PE 16:0_16:0

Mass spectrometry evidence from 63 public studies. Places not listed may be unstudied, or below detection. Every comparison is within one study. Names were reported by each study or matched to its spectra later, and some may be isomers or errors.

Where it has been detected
• liver (Mus musculus)  5 studies
• blood plasma (Mus musculus)  5 studies
• blood plasma (Homo sapiens)  3 studies
• blood (Homo sapiens)  2 studies
• A549 cells (Homo sapiens)  2 studies
• left ventricle (Homo sapiens)  2 studies
• MDA-MB-231 cells (Homo sapiens)  2 studies
• MIA PaCa-2 cells (Homo sapiens)  2 studies
• brain (Mus musculus)  2 studies
• bone marrow-derived macrophages (Mus musculus)  2 studies
• basal ganglia (Mus musculus)  2 studies
• cerebellum (Mus musculus)  2 studies
• cerebral cortex (Mus musculus)  2 studies
• hippocampus (Mus musculus)  2 studies
• hypothalamus (Mus musculus)  2 studies
• medulla (Mus musculus)  2 studies
• midbrain (Mus musculus)  2 studies
• olfactory bulb (Mus musculus)  2 studies
• pons (Mus musculus)  2 studies
• thalamus (Mus musculus)  2 studies
• eggs (Aedes albopictus)  1 study
• whole animal (Caenorhabditis elegans)  1 study
• 1771 cells (Canis lupus familiaris)  1 study
• 17CM98 cells (Canis lupus familiaris)  1 study
• Abram cells (Canis lupus familiaris)  1 study
• Angus cells (Canis lupus familiaris)  1 study
• Bliley cells (Canis lupus familiaris)  1 study
• C2 cells (Canis lupus familiaris)  1 study
• CML10C2 cells (Canis lupus familiaris)  1 study
• CML6M cells (Canis lupus familiaris)  1 study
• CMT12 cells (Canis lupus familiaris)  1 study
• CMT27 cells (Canis lupus familiaris)  1 study
• CTAC cells (Canis lupus familiaris)  1 study
• Cindy-HSA cells (Canis lupus familiaris)  1 study
• DH82 cells (Canis lupus familiaris)  1 study
• Den-HSA cells (Canis lupus familiaris)  1 study
• Gracie cells (Canis lupus familiaris)  1 study
• HMPOS cells (Canis lupus familiaris)  1 study
• Jones cells (Canis lupus familiaris)  1 study
• Moresco cells (Canis lupus familiaris)  1 study
• Nike cells (Canis lupus familiaris)  1 study
• OS24 cells (Canis lupus familiaris)  1 study
• OSA8 cells (Canis lupus familiaris)  1 study
• PARKS cells (Canis lupus familiaris)  1 study
• SB cells (Canis lupus familiaris)  1 study
• STSA-1 cells (Canis lupus familiaris)  1 study
• Tyler1 cells (Canis lupus familiaris)  1 study
• Tyler2 cells (Canis lupus familiaris)  1 study
• Yamane cells (Canis lupus familiaris)  1 study
• skeletal muscle (Danio rerio)  1 study
• head (Drosophila melanogaster)  1 study
• whole body (Haemonchus contortus)  1 study
• HEK293 cells (Homo sapiens)  1 study
• induced neurons (Homo sapiens)  1 study
• iPSC-derived cardiomyocytes (Homo sapiens)  1 study
• tongue (Homo sapiens)  1 study
• subcutaneous adipose tissue (Homo sapiens)  1 study
• visceral adipose tissue (Homo sapiens)  1 study
• bone (Homo sapiens)  1 study
• A549 cells (Homo sapiens with Rickettsia parkeri)  1 study
• feces (Homo sapiens)  1 study
• HCT116 spheroids (Homo sapiens)  1 study
• HT-29 spheroids (Homo sapiens)  1 study
• aortic valve (Homo sapiens)  1 study
• U2OS cells (Homo sapiens)  1 study
• MCF-7 cells (Homo sapiens)  1 study
• T-47D cells (Homo sapiens)  1 study
• PANC-1 cells (Homo sapiens)  1 study
• Hep3B cells (Homo sapiens)  1 study
• RCC4 cells (Homo sapiens)  1 study
• HT-1080 cells (Homo sapiens)  1 study
• adrenal gland (Mus musculus)  1 study
• brown adipose tissue (Mus musculus)  1 study
• eye (Mus musculus)  1 study
• feces (Mus musculus)  1 study
• kidney (Mus musculus)  1 study
• skeletal muscle (Mus musculus)  1 study
• small intestine (Mus musculus)  1 study
• testis (Mus musculus)  1 study
• glioblastoma neurospheres (Mus musculus)  1 study
• placenta (Mus musculus)  1 study
• heart (Mus musculus)  1 study
• small intestine contents (Mus musculus)  1 study
• retina (Mus musculus)  1 study
• ear skin (Mus musculus)  1 study
• embryonic fibroblasts (Mus musculus)  1 study
• hypothalamus neurons (Mus musculus)  1 study
• lung airways (Mus musculus)  1 study
• adipose tissue (Mus musculus)  1 study
• lung (Mus musculus)  1 study
• KPC cells (Mus musculus)  1 study
• tumor allograft (Mus musculus)  1 study
• heart ventricle (Mus musculus)  1 study
• blood serum (Mus musculus)  1 study
• spleen (Myotis lucifugus)  1 study
• spleen (Myotis lucifugus with Pseudogymnoascus destructans)  1 study
• white adipose tissue (Myotis lucifugus)  1 study
• heart (Rattus norvegicus)  1 study
• kidney (Rattus norvegicus)  1 study

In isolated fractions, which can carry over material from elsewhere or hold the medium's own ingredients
• skeletal muscle, mitochondria (Homo sapiens)  1 study
• heart, mitochondria (Mus musculus)  1 study
• skeletal muscle, mitochondria (Mus musculus)  1 study
• kidney cortex, mitochondria (Rattus norvegicus)  1 study

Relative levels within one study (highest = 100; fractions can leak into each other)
• Mus musculus: cerebral cortex 100, hippocampus 73, olfactory bulb 67, midbrain 61, down to medulla 21

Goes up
• acetylated LDL preload vs untreated, in bone marrow-derived macrophages from male C57BL/6J mice: 3.1-fold (n=4)
• TLR2 ligand (48 h) vs untreated, in bone marrow-derived macrophages from male C57BL/6J mice: 2.5-fold (n=4)
• TLR7 ligand (48 h) vs untreated, in bone marrow-derived macrophages from male C57BL/6J mice: 3.8-fold (n=4)
• TLR9 ligand (48 h) vs untreated, in bone marrow-derived macrophages from male C57BL/6J mice: 4.7-fold (n=4)
• TLR9 ligand (48 h) vs no ligand, both preloaded with acetylated LDL, in bone marrow-derived macrophages from male C57BL/6J mice: 1.6-fold (n=4)
• TLR2 ligand (24 h) vs untreated, in bone marrow-derived macrophages differentiated in culture from C57BL/6J mice: 2.3-fold (n=4)
• TLR7 ligand (24 h) vs untreated, in bone marrow-derived macrophages differentiated in culture from C57BL/6J mice: 2.7-fold (n=4)
• TLR9 ligand (24 h) vs untreated, in bone marrow-derived macrophages differentiated in culture from C57BL/6J mice: 2.5-fold (n=4)
• TLR2 ligand (48 h) vs untreated, in bone marrow-derived macrophages differentiated in culture from C57BL/6J mice: 3.6-fold (n=4); this study has 4 more such comparisons
• TLR2 ligand (48 h) vs untreated, wild type, in bone marrow-derived macrophages from C57BL/6J mice: 2.8-fold (n=4)
• TLR4 ligand (48 h) vs untreated, wild type, in bone marrow-derived macrophages from C57BL/6J mice: 1.6-fold (n=4)
• TLR2 ligand (48 h) vs untreated, TRIF knockout, in bone marrow-derived macrophages from C57BL/6J mice: 2.4-fold (n=4)
• TLR4 ligand (48 h) vs untreated, TRIF knockout, in bone marrow-derived macrophages from C57BL/6J mice: 2.2-fold (n=3)
• TLR2 ligand (48 h) vs untreated, in bone marrow-derived macrophages from C57BL/6J mice: 2.7-fold (n=4)
• TLR4 ligand (48 h) vs untreated, in bone marrow-derived macrophages from C57BL/6J mice: 1.9-fold (n=4)
• TLR7 ligand (48 h) vs untreated, in bone marrow-derived macrophages from C57BL/6J mice: 3.8-fold (n=4)
• TLR9 ligand (48 h) vs untreated, in bone marrow-derived macrophages from C57BL/6J mice: 3.1-fold (n=4)
• TLR4 ligand (48 h) vs untreated, in MyD88 knockout, in bone marrow-derived macrophages from C57BL/6J mice: 1.9-fold (n=4)
• TLR4 ligand vs untreated, in bone marrow-derived macrophages from C57BL/6J mice, wild-type: 2.5-fold (n=4)
• interferon-gamma vs untreated, in IFNAR knockout cells, in bone marrow-derived macrophages from C57BL/6J mice, IFNAR knockout: 1.8-fold (n=4)
• TLR4 ligand vs untreated, in IFNAR knockout cells, in bone marrow-derived macrophages from C57BL/6J mice, IFNAR knockout: 2.3-fold (n=4)
• Spade vs wild type at 10 weeks, in ear skin of mice at 10 weeks of age: 4.3-fold (n=3)
• mutant IDH1 (NPAI) vs NPA, in neurosphere cultures of primary glioblastoma cells from mice: 2.8-fold (n=4)
• chronic 10% CCl4 vs olive oil control, in liver of adult male mice: 2.1-fold (n=6)
• acute 5% CCl4 vs olive oil control, in liver of adult male mice: 1.9-fold (n=6)
• house dust mite sensitization vs saline, filtered air, in microdissected lung airways of adult male BALB/c mice: 1.5-fold (n=8)
• Zeb1 stable knockdown vs shCtrl control, in human MDA-MB-231 breast cancer cells: 3-fold (n=9)
• 10 µM complex 1 (2 h) vs DMSO, in human MDA-MB-231 breast cancer cells: 1.7-fold (n=3)
• 3 µM complex 2 (2 h) vs DMSO, in human MDA-MB-231 breast cancer cells: 1.6-fold (n=3)
• 10 µM complex 2 (2 h) vs DMSO, in human MDA-MB-231 breast cancer cells: 1.7-fold (n=3)
• oral squamous cell carcinoma vs healthy contralateral tongue tissue, in tongue epithelial tissue of oral cancer patients: 2.3-fold (n=10)

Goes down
• night (ZT17) vs day (ZT5) in db/m mice, in EDTA blood plasma of 10-month-old male db/m mice: 11-fold (n=3)
• alkylglycerol diet vs standard chow, in non-transgenic mice, in blood plasma of 26-week-old female mice: 1.7-fold (n=11)
• alkylglycerol diet vs standard chow, in dilated cardiomyopathy, in blood plasma of 26-week-old male mice: 1.7-fold (n=8)
• high-fat diet vs normal diet, in serum of 6-week-old female CB-17 SCID mice: 1.9-fold (n=5)
• TLR3 ligand (48 h) vs no ligand, both preloaded with acetylated LDL, in bone marrow-derived macrophages from male C57BL/6J mice: 1.8-fold (n=4)
• TLR4 ligand (48 h) vs no ligand, both preloaded with acetylated LDL, in bone marrow-derived macrophages from male C57BL/6J mice: 2.7-fold (n=4)
• alkylglycerol diet vs standard chow, in dilated cardiomyopathy, in ventricles of 26-week-old female mice: 1.6-fold (n=7)
• alkylglycerol diet vs standard chow, in non-transgenic mice, in ventricles of 26-week-old male mice: 1.6-fold (n=7)
• oleic acid (24 h) vs basal medium, in wild-type PNPLA3 cells, in human Hep3B cells expressing wild-type PNPLA3: 1.8-fold (n=12)
• giredestrant (1 nM, 7 days) vs DMSO, in human MCF-7 breast cancer cells: 1.6-fold (n=4)
• giredestrant plus palbociclib (7 days) vs DMSO, in human MCF-7 breast cancer cells: 1.9-fold (n=4)
• dimerizer (24 h) vs untreated, in human U2OS osteosarcoma cells expressing Dmr-PERK: 2.2-fold (n=3)
• last week before death vs more than 12 weeks before death, in urine of patients with lung cancer: 2.8-fold (n=26)

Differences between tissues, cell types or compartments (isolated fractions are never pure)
• cerebellum vs cerebral cortex, in brain regions of 92-week-old wild-type C57BL/6N mice: 1.7-fold lower (n=16)